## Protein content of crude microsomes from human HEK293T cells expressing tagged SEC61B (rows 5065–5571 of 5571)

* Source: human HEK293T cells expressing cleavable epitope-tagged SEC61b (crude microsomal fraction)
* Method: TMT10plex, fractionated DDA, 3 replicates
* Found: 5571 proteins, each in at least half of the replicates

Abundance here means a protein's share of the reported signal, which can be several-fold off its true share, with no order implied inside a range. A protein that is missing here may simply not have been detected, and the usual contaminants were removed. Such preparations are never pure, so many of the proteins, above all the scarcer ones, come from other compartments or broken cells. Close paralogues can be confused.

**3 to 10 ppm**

| symbol | usual location |
| --- | --- |
| ABR | cell projection and dendritic spine |
| ACE | cell membrane and cytoplasm |
| ADCK1 | mitochondrion |
| AK3 | mitochondrion |
| APTX | nucleus and nucleoplasm |
| ASAH1 | lysosome and secreted |
| ATP5PF | mitochondrion |
| BAG4 | cytoplasm |
| BCAR1 | cell junction and focal adhesion |
| BCAT1 | cytoplasm |
| BIRC5 | cytoplasm and nucleus |
| BRCA1 | nucleus and chromosome |
| BRWD1 | cytoplasm and nucleus |
| C9orf40 |  |
| CCDC82 |  |
| CCDC88C | cytoplasm and cell junction |
| CD63 | cell membrane and lysosome |
| CDK5RAP1 | mitochondrion |
| CDK8 | nucleus |
| CEP170B | cytoplasm and cytoskeleton |
| CHEK1 | nucleus and chromosome |
| CHRNA5 | synaptic cell membrane and cell membrane |
| CLSTN1 | postsynaptic cell membrane and endoplasmic reticulum |
| CLYBL | mitochondrion |
| CMBL | cytoplasm and cytosol |
| CNN2 |  |
| CNTNAP1 | membrane and cell junction |
| CRACD | cytoplasm and cytosol |
| CUEDC2 | cytoplasm and nucleus |
| CUSTOS | nucleus |
| CXXC1 | nucleus |
| DCAF6 | nucleus |
| DCUN1D5 | nucleus and cytoplasm |
| DENND5B | membrane |
| DGKZ | nucleus and cytoplasm |
| DIS3L | cytoplasm |
| DMXL1 |  |
| DPF2 | nucleus and cytoplasm |
| DTL | nucleus and cytoplasm |
| EIF1 | cytoplasm |
| EMILIN3 | secreted and extracellular space |
| ERICH1 |  |
| FBLN1 | secreted and extracellular space |
| GALNT10 | Golgi |
| GGPS1 | cytoplasm and perinuclear region |
| GINS1 | nucleus and chromosome |
| GINS2 | nucleus and chromosome |
| GPBP1 | nucleus and cytoplasm |
| GPR155 | lysosome |
| GPRC5C | cell membrane and cytoplasmic vesicle membrane |
| GPRIN3 |  |
| GRAMD1B | endoplasmic reticulum and cell membrane |
| GTF2IRD1 | nucleus |
| GTPBP10 | nucleus and nucleolus |
| HLA-DQB1 | cell membrane and endoplasmic reticulum |
| HNRNPLL |  |
| HOXA5 | nucleus |
| HS1BP3 |  |
| IAH1 |  |
| IBA57 | mitochondrion |
| IFT43 | cytoplasm and cytoskeleton |
| IP6K1 | cytoplasm and nucleus |
| JMJD6 | nucleus and nucleoplasm |
| KDM3B | nucleus |
| KIZ | cytoplasm and cytoskeleton |
| KLC3 | cytoplasm and cytoskeleton |
| KNSTRN | nucleus and chromosome |
| LRCH3 | cytoplasm |
| LRP12 | membrane and coated pit |
| MAPKAPK5 | cytoplasm and nucleus |
| METTL15 | mitochondrion |
| MFN1 | mitochondrion and cytoplasm |
| MRPL2 | mitochondrion |
| MRPL38 | mitochondrion |
| MRPS10 | mitochondrion |
| MRPS16 | mitochondrion |
| MSANTD4 |  |
| NDUFAF3 | nucleus and mitochondrion |
| NID2 | secreted and extracellular space |
| NIT1 | mitochondrion and cytoplasm |
| NIT2 | cytoplasm |
| OGFR | cytoplasm and nucleus |
| ORC1 | nucleus |
| ORC4 | nucleus |
| OSBPL6 | cytoplasm and cytosol |
| PALB2 | nucleus |
| PAM16 | mitochondrion |
| PDP1 | mitochondrion |
| PHC1 | nucleus |
| PI4KB | endomembrane system and mitochondrion |
| PISD | mitochondrion and cytoplasm |
| PLCD3 | membrane and cytoplasm |
| PLEKHG3 | cytoplasm and cytoskeleton |
| PLPBP |  |
| POLR2G | nucleus |
| POLR3D | nucleus |
| PON2 | membrane |
| PTGES3 | cytoplasm |
| PTPN14 | cytoplasm and cytoskeleton |
| RAD54B | nucleus |
| RALGAPB |  |
| RAP1GAP | Golgi |
| RC3H1 | cytoplasm and p-body |
| RFX7 | nucleus |
| RNASEH2C | nucleus |
| RREB1 | nucleus |
| SEMA7A | cell membrane |
| SOS1 |  |
| SOS2 |  |
| SUCO | rough endoplasmic reticulum membrane |
| SUPT20H | nucleus |
| SVIP | membrane and smooth endoplasmic reticulum membrane |
| TATDN1 | nucleus |
| TDRD3 | cytoplasm and nucleus |
| TGFBRAP1 | cytoplasm and early endosome |
| TMEM161A | membrane |
| TMEM164 | membrane |
| TMEM168 | nucleus |
| TMEM38A | sarcoplasmic reticulum membrane and nucleus |
| TMEM63B | cell membrane and endoplasmic reticulum |
| TOR1B | endoplasmic reticulum and nucleus |
| TRIM23 | cytoplasm and endomembrane system |
| TRIO | cytoplasm and cell projection |
| TRNAU1AP | nucleus and cytoplasm |
| TSEN2 | nucleus and nucleolus |
| UBE2E3 | nucleus and cytoplasm |
| UCKL1 | cytoplasm and nucleus |
| UFD1 | nucleus and cytoplasm |
| VEZT | cell membrane and cell projection |
| WDR47 | cytoplasm and cytoskeleton |
| ZBTB41 | nucleus |
| ZFP36L2 | nucleus and cytoplasm |
| ZNF3 | nucleus |
| ZNF317 | nucleus |
| ZNF574 | nucleus |
| ZNF670 | nucleus |
| ZNF777 | nucleus |
| ZNF850 | nucleus |
| ZNG1F | nucleus |

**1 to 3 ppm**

| symbol | usual location |
| --- | --- |
| AAK1 | cell membrane and membrane |
| AASS | mitochondrion |
| ACAD10 |  |
| ACP6 | mitochondrion |
| ADGRL3 | cell membrane and postsynaptic cell membrane |
| AEBP2 | nucleus |
| AGPAT1 | endoplasmic reticulum |
| AKR1B15 | mitochondrion and cytoplasm |
| ALS2 |  |
| ANKRD13A | cell membrane and late endosome |
| ANKRD27 | early endosome and late endosome |
| ANKRD40 |  |
| ANKRD52 |  |
| APOBEC3B | nucleus |
| APPL2 | early endosome membrane and nucleus |
| ARHGAP11A | nucleus |
| ARHGAP26 | endosome membrane and cytoplasm |
| ARHGAP39 | nucleus |
| ARHGEF16 | cytoplasm |
| ARHGEF39 | cell membrane |
| ARID3A | nucleus and cytoplasm |
| ARMC8 | nucleus and cytoplasm |
| ARMC9 | cytoplasm and cytoskeleton |
| AS3MT | cytoplasm and cytosol |
| ATAD1 | mitochondrion and peroxisome |
| ATF7IP | nucleus |
| ATM | nucleus and cytoplasmic vesicle |
| ATRIP | nucleus |
| BABAM1 | cytoplasm and nucleus |
| BCL10 | cytoplasm and perinuclear region |
| BIN1 | nucleus and cytoplasm |
| BLOC1S3 | cytoplasm |
| BLVRB | cytoplasm |
| BRD9 | nucleus |
| BRPF3 | nucleus |
| BTBD9 |  |
| C5orf24 |  |
| CACNA2D1 | membrane and cell membrane |
| CAMK1 | cytoplasm and nucleus |
| CAMK2G | sarcoplasmic reticulum membrane |
| CAPNS1 | cytoplasm and cell membrane |
| CARNMT1 | cytoplasm and cytosol |
| CARS2 | mitochondrion |
| CASP2 |  |
| CASP3 | cytoplasm |
| CBARP | cytoplasmic vesicle and secretory vesicle |
| CBFB | nucleus |
| CBX4 | nucleus |
| CCDC71 |  |
| CCDC85B | nucleus and cytoplasm |
| CCDC85C | cell junction and tight junction |
| CCDC97 | nucleus |
| CCHCR1 | cytoplasm and nucleus |
| CCNL2 | nucleus and nucleoplasm |
| CCSAP | cytoplasm and cytoskeleton |
| CCZ1B | lysosome |
| CDH2 | cell membrane and sarcolemma |
| CDKN2A | cytoplasm and nucleus |
| CDR2L |  |
| CDYL | nucleus and chromosome |
| CEP104 | cell projection and cilium |
| CEP43 | cytoplasm and cytoskeleton |
| CEP83 | cytoplasm and cytoskeleton |
| CEP95 | cytoplasm and cytoskeleton |
| CHM | cytoplasm and cytosol |
| CHPF | Golgi and cytoplasm |
| CIAO1 | cytoplasm |
| CIAO2B | nucleus and cytoplasm |
| CNOT9 | nucleus and cytoplasm |
| COG7 | Golgi |
| COQ5 | mitochondrion |
| COQ6 | mitochondrion and Golgi |
| COQ7 | mitochondrion and nucleus |
| COQ8B | mitochondrion and cytoplasm |
| COX7A2L | mitochondrion |
| CRAT | endoplasmic reticulum and peroxisome |
| CTH | cytoplasm |
| DCAF15 |  |
| DCAF4 |  |
| DCAF8 | nucleus and cytoplasm |
| DENND1A | cytoplasmic vesicle and clathrin-coated vesicle membrane |
| DENND4B | Golgi |
| DGLUCY | mitochondrion |
| DNMBP | cytoplasm and Golgi |
| DNPH1 | cytoplasm and nucleus |
| DOT1L | nucleus |
| DUSP9 | cytoplasm |
| DYNC1LI2 | cytoplasm and cytoskeleton |
| DZIP1 | cytoplasm and cytoskeleton |
| E2F4 | nucleus |
| EAPP | cytoplasm and nucleus |
| EARS2 | mitochondrion |
| EDEM1 | endoplasmic reticulum |
| ELF2 | nucleus |
| EME1 | nucleus and nucleolus |
| EMILIN2 | secreted and extracellular space |
| ENPP1 | cell membrane and basolateral cell membrane |
| ENTPD7 | cytoplasmic vesicle membrane |
| ERCC5 | nucleus and chromosome |
| ETAA1 | nucleus |
| EVL | cytoplasm and cytoskeleton |
| EXD2 | mitochondrion and nucleus |
| EXTL3 | endoplasmic reticulum and Golgi |
| FARP2 |  |
| FBH1 | nucleus and chromosome |
| FCHSD2 | cytoplasm and cell junction |
| FNBP1 | cytoplasm and cytoskeleton |
| FNDC3B | membrane |
| FNIP1 | lysosome and cytoplasm |
| FOXK2 | nucleus and cytoplasm |
| FOXO1 | cytoplasm and nucleus |
| FRS2 | endomembrane system |
| GAB1 |  |
| GALM | cytoplasm |
| GALNT11 | Golgi |
| GAN | cytoplasm and cytoskeleton |
| GANC |  |
| GARRE1 | cytoplasm and p-body |
| GATC | mitochondrion |
| GCLM |  |
| GDPD1 | cytoplasm and membrane |
| GGT7 | membrane |
| GRPEL2 | mitochondrion |
| GSTZ1 | cytoplasm |
| HAUS4 | cytoplasm and cytoskeleton |
| HAX1 | mitochondrion and endoplasmic reticulum |
| HDGFL3 | nucleus |
| HECW2 | cytoplasm and cytoskeleton |
| HERC4 | cytoplasm and cytosol |
| HOXA13 | nucleus |
| HPS3 | cytoplasm and cytosol |
| HSPB8 | cytoplasm and nucleus |
| HTRA2 | mitochondrion and endoplasmic reticulum |
| ICE2 | nucleus |
| INPP5B | cytoplasm and cytosol |
| IRF2BP1 | nucleus |
| IRGQ | lysosome and cytoplasmic vesicle |
| ISCA2 | mitochondrion |
| ISOC2 | cytoplasm and nucleus |
| ITGB1BP1 | nucleus and cytoplasm |
| ITGB5 | cell membrane |
| ITPK1 |  |
| KBTBD4 |  |
| KDM3A | cytoplasm and nucleus |
| KDM5C | nucleus |
| KLHDC4 |  |
| KLHL22 | cytoplasm and cytosol |
| KSR1 | cytoplasm and membrane |
| L3MBTL2 | nucleus |
| L3MBTL3 | nucleus |
| LANCL2 | nucleus and cytoplasm |
| LIMK1 | cytoplasm and nucleus |
| LMLN | cytoplasm and lipid droplet |
| MAGI1 | cell junction and tight junction |
| MAP2K4 | cytoplasm and nucleus |
| MARF1 | peroxisome |
| MCM10 | nucleus |
| MCUB | mitochondrion |
| MEGF10 | cell membrane and cell projection |
| MGAT5 | Golgi and secreted |
| MICAL1 | cytoplasm and cytoskeleton |
| MIPEP | mitochondrion |
| MLF2 | cytoplasm and nucleus |
| MMUT | mitochondrion and cytoplasm |
| MOCOS |  |
| MRPL10 | mitochondrion |
| MRPL17 | mitochondrion |
| MRPL50 | mitochondrion |
| MRPL55 | mitochondrion |
| MTFR2 | mitochondrion |
| MTMR6 | cytoplasm and endoplasmic reticulum |
| MTNAP1 | mitochondrion |
| MTRF1L | mitochondrion |
| MYNN | nucleus |
| NBEAL2 | endoplasmic reticulum |
| NBPF10 | cytoplasm |
| NCOA2 | nucleus |
| NDUFAF7 | mitochondrion |
| NEDD8 | nucleus |
| NEMP2 | nucleus |
| NFKBIB | cytoplasm and nucleus |
| NRP2 | membrane and secreted |
| NSMCE3 | cytoplasm and nucleus |
| NSMCE4A | nucleus and chromosome |
| NUB1 | nucleus |
| NUP43 | chromosome and centromere |
| OLFML2A | secreted |
| OSBPL3 | endoplasmic reticulum and cytoplasm |
| OSGEPL1 | mitochondrion |
| PAN2 | cytoplasm and p-body |
| PAPOLG | nucleus |
| PARD6B | cytoplasm and cell membrane |
| PARD6G | cytoplasm and cell membrane |
| PBX2 | nucleus |
| PCGF5 | nucleus and nucleoplasm |
| PDCD2L |  |
| PDP2 | mitochondrion |
| PDPK1 | cytoplasm and nucleus |
| PEAK1 | cytoplasm and cytoskeleton |
| PEDS1 | endoplasmic reticulum |
| PHF20 | nucleus |
| PHF20L1 | nucleus |
| PHLDB3 |  |
| PLEKHA3 | Golgi |
| PLEKHG1 |  |
| POMGNT1 | Golgi |
| POPDC1 | lateral cell membrane and cell junction |
| PPFIA3 | cytoplasm and cytoplasmic vesicle |
| PPM1D | nucleus and cytoplasm |
| PPP1R13L | cytoplasm and nucleus |
| PRCC | nucleus |
| PRDM16 | nucleus and cytoplasm |
| PROS1 | secreted |
| PRTG | membrane |
| PSAP | lysosome and secreted |
| PSEN1 | endoplasmic reticulum and Golgi |
| PSMC3IP | nucleus |
| PTAR1 |  |
| PYM1 | cytoplasm and nucleus |
| RALGAPA2 | cytoplasm |
| RASA2 | cytoplasm and perinuclear region |
| RCC1L | mitochondrion |
| REPIN1 | nucleus and cytoplasm |
| RICTOR | cell membrane and endoplasmic reticulum |
| RIPK1 | cytoplasm and cell membrane |
| RIPK4 | cytoplasm and membrane |
| RMND1 | mitochondrion |
| RNASEL | cytoplasm and mitochondrion |
| RNF139 | endoplasmic reticulum |
| RNF169 | chromosome and nucleus |
| RNF217 | membrane and cytoplasm |
| RPP40 | nucleus and nucleolus |
| RPS6KA5 | nucleus and cytoplasm |
| RPUSD3 | mitochondrion |
| RPUSD4 | mitochondrion and nucleus |
| RSRC1 | nucleus and cytoplasm |
| SARM1 | cytoplasm and cell projection |
| SAV1 | nucleus and cytoplasm |
| SBNO1 | nucleus |
| SEC11C | endoplasmic reticulum |
| SENP5 | nucleus and nucleolus |
| SERPINB1 | secreted and cytoplasm |
| SETD7 | nucleus and chromosome |
| SETMAR | nucleus and chromosome |
| SETX | nucleus and nucleoplasm |
| SFMBT2 | nucleus |
| SH2D4A | cytoplasm |
| SH3BP1 | cell projection and cell junction |
| SH3BP5 | cytoplasmic vesicle membrane and mitochondrion |
| SHROOM1 | cytoplasm and cytoskeleton |
| SIRT2 | nucleus and cytoplasm |
| SIRT6 | nucleus and chromosome |
| SKA3 | cytoplasm and cytoskeleton |
| SLC2A3 | cell membrane and perikaryon |
| SLC30A7 | Golgi and cytoplasmic vesicle |
| SLC30A9 | mitochondrion and nucleus |
| SLC47A1 | cell membrane and apical cell membrane |
| SLC7A6OS | cytoplasm and nucleus |
| SLC9A1 | cell membrane and basolateral cell membrane |
| SLX4 | nucleus |
| SMAP |  |
| SMARCD2 | nucleus |
| SMARCD3 | nucleus |
| SMIM7 | membrane |
| SMOC1 | secreted and extracellular space |
| SMS |  |
| SNX27 | early endosome membrane and cytoplasm |
| SOX12 | nucleus |
| SPAG7 | nucleus |
| SPINDOC | nucleus and chromosome |
| SPR | cytoplasm |
| SRGAP1 |  |
| SRR |  |
| SSU72 | nucleus and cytoplasm |
| STAM2 | cytoplasm and early endosome membrane |
| STIM2 | endoplasmic reticulum |
| TAF1 | nucleus |
| TAF4 | nucleus |
| TANC1 | postsynaptic density |
| TBC1D23 | Golgi and cytoplasmic vesicle |
| TBX3 | nucleus |
| TCP11L1 |  |
| TESC | nucleus and cytoplasm |
| TGFBR3 | cell membrane and secreted |
| TIMM13 | mitochondrion |
| TIMM21 | mitochondrion |
| TLE4 | nucleus |
| TMEM106C | endoplasmic reticulum and membrane |
| TMEM65 | cell membrane and mitochondrion |
| TPMT | cytoplasm |
| TRAPPC11 | Golgi |
| TRPM4 | cell membrane and endoplasmic reticulum |
| TTC19 | mitochondrion |
| TTC3 | nucleus and cytoplasm |
| TTL |  |
| TUSC3 | endoplasmic reticulum |
| UBE2E2 |  |
| UBR1 | cytoplasm and cytosol |
| UBR2 | nucleus and chromosome |
| UBXN2A | Golgi and endoplasmic reticulum |
| UIMC1 | nucleus |
| ULBP2 | cell membrane and endoplasmic reticulum |
| USP3 | nucleus and cytoplasm |
| USP46 | cytoplasm |
| USP53 | cell junction and tight junction |
| USPL1 | nucleus and cajal body |
| VARS2 | mitochondrion |
| WAC | nucleus |
| WDTC1 |  |
| XIAP | cytoplasm and nucleus |
| XPO6 | nucleus and cytoplasm |
| ZBTB40 | nucleus |
| ZDHHC20 | Golgi and cell membrane |
| ZFHX3 | nucleus and cytoplasm |
| ZFP37 | nucleus |
| ZFP64 | nucleus |
| ZFTA |  |
| ZNF121 | nucleus |
| ZNF148 | nucleus |
| ZNF391 | nucleus |
| ZNF407 | nucleus |
| ZNF551 | nucleus |
| ZNF585B | nucleus |
| ZNF865 | nucleus |
| ZXDC | nucleus |

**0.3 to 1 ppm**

| gene | usual location |
| --- | --- |
| AFF1 | nucleus |
| APOOL | mitochondrion |
| ARHGAP35 | cytoplasm and cytoskeleton |
| ASB6 | cytoplasm |
| BCKDK | mitochondrion |
| BCL9 | nucleus |
| BRK1 | cytoplasm and cytoskeleton |
| CDKN2C |  |
| CEP44 | cytoplasm and cytoskeleton |
| CORO7 | Golgi and cytoplasmic vesicle |
| CRCP | nucleus and cell membrane |
| DNMT3B | nucleus |
| DOCK3 | cytoplasm |
| DRAP1 | nucleus |
| DTNBP1 | cytoplasm and cytoplasmic vesicle membrane |
| ECSIT | cytoplasm and nucleus |
| ERAL1 | mitochondrion |
| EVI5L |  |
| FAHD1 | mitochondrion and cytoplasm |
| FBN1 | secreted and extracellular space |
| FLCN | lysosome and cytoplasm |
| IRF2BPL | nucleus |
| KMT5C | nucleus and chromosome |
| MCM3AP | nucleus and nuclear pore complex |
| MLLT1 | nucleus |
| MRPL4 | mitochondrion |
| MTIF3 | mitochondrion |
| NARS2 | mitochondrion |
| NCK1 | cytoplasm and endoplasmic reticulum |
| NET1 | cytoplasm and nucleus |
| NSD3 | nucleus and chromosome |
| NTMT1 | nucleus |
| NUMBL | cytoplasm |
| POLK | nucleus |
| PPP1R12C | cytoplasm and cytoskeleton |
| RBP1 | cytoplasm and lipid droplet |
| RNF181 |  |
| SAMD1 | nucleus and chromosome |
| SIX4 | nucleus and cytoplasm |
| TBC1D13 | membrane and cytoplasm |
| TBC1D2B | early endosome |
| WASL | cytoplasm and cytoskeleton |
| YAP1 | cytoplasm and nucleus |